## Proteins of nuclei isolated from mouse brain

Nuclei were purified from mouse brain, and their proteins were extracted with a nuclease to break down nucleic acids. The proteins were then digested with trypsin and identified by shotgun LC-MS/MS. Spectral counts give a rough measure of how abundant each protein is. Nuclear preparations from brain usually carry some cytoplasmic, synaptic and myelin material.

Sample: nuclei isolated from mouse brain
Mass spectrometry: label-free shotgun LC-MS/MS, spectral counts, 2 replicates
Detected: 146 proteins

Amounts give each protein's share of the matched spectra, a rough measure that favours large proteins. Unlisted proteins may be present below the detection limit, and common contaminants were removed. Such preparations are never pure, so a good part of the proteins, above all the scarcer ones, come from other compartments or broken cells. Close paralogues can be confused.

1. Hnrnpa2b1 (Heterogeneous nuclear ribonucleoproteins A2/B1) — 4.9%
2. Hnrnpl (Heterogeneous nuclear ribonucleoprotein L) — 3.5%
3. Matr3 (Matrin-3) — 3.3%
4. Hnrnpa3 (Heterogeneous nuclear ribonucleoprotein A3) — 2.7%
5. Lmnb1 (Lamin-B1) — 2.5%
6. Lmnb2 (Lamin-B2) — 2.5%
7. Hnrnpu (Heterogeneous nuclear ribonucleoprotein U) — 2.1%
8. Mbp (Myelin basic protein) — 2%
9. Stxbp1 (Syntaxin-binding protein 1) — 1.9%
10. Srsf1 (Serine/arginine-rich splicing factor 1) — 1.9%
11. H2bc3 (Histone H2B type 1-B) — 1.8%
12. Map6 (Microtubule-associated protein 6) — 1.7%
13. Lmna (Prelamin-A/C) — 1.7%
14. Hnrnpk (Heterogeneous nuclear ribonucleoprotein K) — 1.7%
15. Gapdh (Glyceraldehyde-3-phosphate dehydrogenase) — 1.7%
16. Sfpq (Splicing factor, proline- and glutamine-rich) — 1.6%
17. Dpysl2 (Dihydropyrimidinase-related protein 2) — 1.6%
18. Ddx17 (Probable ATP-dependent RNA helicase DDX17) — 1.5%
19. Hnrnpc (Heterogeneous nuclear ribonucleoproteins C1/C2) — 1.5%
20. Tppp (Tubulin polymerization-promoting protein) — 1.4%
21. Hnrnpdl (Heterogeneous nuclear ribonucleoprotein D-like) — 1.4%
22. Glud1 (Glutamate dehydrogenase 1, mitochondrial) — 1.3%
23. Hnrnpm (Heterogeneous nuclear ribonucleoprotein M) — 1.3%
24. Hnrnpa1 (Heterogeneous nuclear ribonucleoprotein A1) — 1.3%
25. Glul (Glutamine synthetase) — 1.2%
26. Hnrnph2 (Heterogeneous nuclear ribonucleoprotein H2) — 1.2%
27. Hnrnpd (Heterogeneous nuclear ribonucleoprotein D0) — 1.2%
28. Syn1 (Synapsin-1) — 1.2%
29. Aldoa (Fructose-bisphosphate aldolase A) — 1.2%
30. Psip1 (PC4 and SFRS1-interacting protein) — 1.1%
31. Dhx9 (ATP-dependent RNA helicase A) — 1.1%
32. Nono (Non-POU domain-containing octamer-binding protein) — 1%, detected in 1 of 2
33. Rbmx (RNA-binding motif protein, X chromosome) — 1%
34. Mecp2 (Methyl-CpG-binding protein 2) — 0.97%
35. Tubb4b (Tubulin beta-4B chain) — 0.96%, detected in 1 of 2
36. Fus (RNA-binding protein FUS) — 0.93%
37. Ddx39b (Spliceosome RNA helicase Ddx39b) — 0.92%
38. Safb (Scaffold attachment factor B1) — 0.89%
39. Mdh2 (Malate dehydrogenase, mitochondrial) — 0.85%
40. Snrpc (U1 small nuclear ribonucleoprotein C) — 0.83%
41. Hnrnpab (Heterogeneous nuclear ribonucleoprotein A/B) — 0.78%
42. Atp5f1b (ATP synthase F(1) complex catalytic subunit beta, mitochondrial) — 0.76%
43. Camk2a (Calcium/calmodulin-dependent protein kinase type II subunit alpha) — 0.73%
44. Tubb4a (Tubulin beta-4A chain) — 0.73%, detected in 1 of 2
45. Srrm2 (Serine/arginine repetitive matrix protein 2) — 0.73%
46. Pcbp2 (Poly(rC)-binding protein 2) — 0.72%
47. Cycs (Cytochrome c, somatic) — 0.7%
48. Sf3b3 (Splicing factor 3B subunit 3) — 0.67%
49. Mapt (Microtubule-associated protein tau) — 0.67%
50. Calm1 (Calmodulin) — 0.67%
51. Fubp1 (Far upstream element-binding protein 1) — 0.63%
52. Ilf3 (Interleukin enhancer-binding factor 3) — 0.62%
53. Eftud2 (116 kDa U5 small nuclear ribonucleoprotein component) — 0.61%
54. Srsf3 (Serine/arginine-rich splicing factor 3) — 0.6%
55. Myef2 (Myelin expression factor 2) — 0.6%
56. Npm1 (Nucleophosmin) — 0.59%
57. Ddx5 (Probable ATP-dependent RNA helicase DDX5) — 0.57%
58. Synj1 (Synaptojanin-1) — 0.56%
59. Cenpv (Centromere protein V) — 0.54%
60. Syncrip (Heterogeneous nuclear ribonucleoprotein Q) — 0.53%
61. Dhx15 (ATP-dependent RNA helicase DHX15) — 0.5%
62. Cbx3 (Chromobox protein homolog 3) — 0.5%
63. Septin7 (Septin-7) — 0.49%
64. Hnrnpa0 (Heterogeneous nuclear ribonucleoprotein A0) — 0.48%
65. Snrnp200 (U5 small nuclear ribonucleoprotein 200 kDa helicase) — 0.46%
66. Khsrp (Far upstream element-binding protein 2) — 0.45%
67. Pkm (Pyruvate kinase PKM) — 0.44%
68. Hnrnpul2 (Heterogeneous nuclear ribonucleoprotein U-like protein 2) — 0.41%
69. Snrnp70 (U1 small nuclear ribonucleoprotein 70 kDa) — 0.41%
70. Tardbp (TAR DNA-binding protein 43) — 0.41%
71. Hnrnph1 (Heterogeneous nuclear ribonucleoprotein H) — 0.4%
72. Pspc1 (Paraspeckle component 1) — 0.39%, detected in 1 of 2
73. Snrpb (Small nuclear ribonucleoprotein-associated protein B) — 0.38%
74. Snu13 (NHP2-like protein 1) — 0.38%
75. Elavl1 (ELAV-like protein 1) — 0.38%
76. Tmpo (Lamina-associated polypeptide 2, isoforms alpha/zeta) — 0.37%
77. Nudt21 (Cleavage and polyadenylation specificity factor subunit 5) — 0.36%
78. Sf3b1 (Splicing factor 3B subunit 1) — 0.35%
79. H3c2 (Histone H3.2) — 0.34%, detected in 1 of 2
80. Syn2 (Synapsin-2) — 0.33%
81. Ilf2 (Interleukin enhancer-binding factor 2) — 0.33%
82. Rplp2 (Large ribosomal subunit protein P2) — 0.33%
83. Srrm1 (Serine/arginine repetitive matrix protein 1) — 0.33%
84. Sf3a1 (Splicing factor 3A subunit 1) — 0.32%
85. Crmp1 (Dihydropyrimidinase-related protein 1) — 0.32%
86. Ptbp2 (Polypyrimidine tract-binding protein 2) — 0.3%
87. Cpsf6 (Cleavage and polyadenylation specificity factor subunit 6) — 0.28%
88. Rbm39 (RNA-binding protein 39) — 0.28%
89. H4c1 (Histone H4) — 0.27%
90. Echs1 (Enoyl-CoA hydratase, mitochondrial) — 0.26%, detected in 1 of 2
91. Hdgfl3 (Hepatoma-derived growth factor-related protein 3) — 0.26%, detected in 1 of 2
92. Eif4a3 (Eukaryotic initiation factor 4A-III) — 0.26%, detected in 1 of 2
93. Tra2b (Transformer-2 protein homolog beta) — 0.26%
94. Srsf5 (Serine/arginine-rich splicing factor 5) — 0.26%
95. Sarnp (SAP domain-containing ribonucleoprotein) — 0.24%
96. Cpsf7 (Cleavage and polyadenylation specificity factor subunit 7) — 0.24%
97. Cbx5 (Chromobox protein homolog 5) — 0.24%
98. HBA (Hemoglobin subunit alpha) — 0.23%, detected in 1 of 2
99. Eef1a2 (Elongation factor 1-alpha 2) — 0.23%, detected in 1 of 2
100. Dnm1l (Dynamin-1-like protein) — 0.22%
101. Snrpg (Small nuclear ribonucleoprotein G) — 0.22%
102. Ckmt1 (Creatine kinase U-type, mitochondrial) — 0.21%
103. Sptan1 (Spectrin alpha chain, non-erythrocytic 1) — 0.21%, detected in 1 of 2
104. Rbm14 (RNA-binding protein 14) — 0.2%
105. Rbm25 (RNA-binding protein 25) — 0.2%
106. Srsf10 (Serine/arginine-rich splicing factor 10) — 0.2%
107. Nefl (Neurofilament light polypeptide) — 0.2%
108. Hbb-b2 (Hemoglobin subunit beta-2) — 0.19%
109. Bub3 (Mitotic checkpoint protein BUB3) — 0.19%
110. Dynll1 (Dynein light chain 1, cytoplasmic) — 0.19%
111. Septin6 (Septin-6) — 0.19%
112. Sf3a3 (Splicing factor 3A subunit 3) — 0.18%, detected in 1 of 2
113. Rbbp4 (Histone-binding protein RBBP4) — 0.18%, detected in 1 of 2
114. Smarcc2 (SWI/SNF complex subunit SMARCC2) — 0.17%
115. Arpc2 (Actin-related protein 2/3 complex subunit 2) — 0.17%
116. Zfr (Zinc finger RNA-binding protein) — 0.17%
117. Banf1 (Barrier-to-autointegration factor) — 0.16%
118. Snw1 (SNW domain-containing protein 1) — 0.16%
119. Snrpd2 (Small nuclear ribonucleoprotein Sm D2) — 0.16%
120. Elavl2 (ELAV-like protein 2) — 0.16%
121. Tubb3 (Tubulin beta-3 chain) — 0.16%, detected in 1 of 2
122. Prpf19 (Pre-mRNA-processing factor 19) — 0.16%, detected in 1 of 2
123. Rbm3 (RNA-binding protein 3) — 0.16%, detected in 1 of 2
124. Camk2b (Calcium/calmodulin-dependent protein kinase type II subunit beta) — 0.16%, detected in 1 of 2
125. Actr3 (Actin-related protein 3) — 0.16%, detected in 1 of 2
126. Trim28 (Transcription intermediary factor 1-beta) — 0.15%
127. Snrpd3 (Small nuclear ribonucleoprotein Sm D3) — 0.15%
128. Tuba4a (Tubulin alpha-4A chain) — 0.15%
129. Sugp2 (SURP and G-patch domain-containing protein 2) — 0.13%, detected in 1 of 2
130. H2az2 (Histone H2A.V) — 0.13%, detected in 1 of 2
131. Celf2 (CUGBP Elav-like family member 2) — 0.12%
132. Dazap1 (DAZ-associated protein 1) — 0.12%
133. Kpnb1 (Importin subunit beta-1) — 0.1%, detected in 1 of 2
134. U2af2 (Splicing factor U2AF 65 kDa subunit) — 0.1%, detected in 1 of 2
135. Ppp1cc (Serine/threonine-protein phosphatase PP1-gamma catalytic subunit) — 0.1%, detected in 1 of 2
136. Sh3gl2 (Endophilin-A1) — 0.1%, detected in 1 of 2
137. Atp2a2 (Sarcoplasmic/endoplasmic reticulum calcium ATPase 2) — 0.1%, detected in 1 of 2
138. Atp5f1a (ATP synthase F(1) complex subunit alpha, mitochondrial) — 0.1%, detected in 1 of 2
139. Bclaf1 (Bcl-2-associated transcription factor 1) — 0.094%
140. Cmas (N-acylneuraminate cytidylyltransferase) — 0.094%
141. Ywhaz (14-3-3 protein zeta/delta) — 0.078%, detected in 1 of 2
142. Ddx1 (ATP-dependent RNA helicase DDX1) — 0.078%, detected in 1 of 2
143. Eif2s1 (Eukaryotic translation initiation factor 2 subunit 1) — 0.078%, detected in 1 of 2
144. Mbd3 (Methyl-CpG-binding domain protein 3) — 0.078%, detected in 1 of 2
145. Rpl12 (Large ribosomal subunit protein uL11) — 0.078%, detected in 1 of 2
146. Vdac1 (Non-selective voltage-gated ion channel VDAC1) — 0.078%, detected in 1 of 2

Heterogeneous nuclear ribonucleoproteins, the nuclear matrix protein matrin-3 and the nuclear lamins B1 and B2 rank highest, along with lamin A/C and splicing and RNA-processing factors such as SRSF1, SFPQ, NONO and FUS. The neuronal chromatin reader MeCP2 is also prominent. Myelin basic protein, synaptic proteins (syntaxin-binding protein 1, synapsin-1, CaMKII alpha), glycolytic enzymes and mitochondrial proteins also appear, so this is an enriched but not pure nuclear fraction. Values are each protein's share of the total spectral counts, not absolute amounts.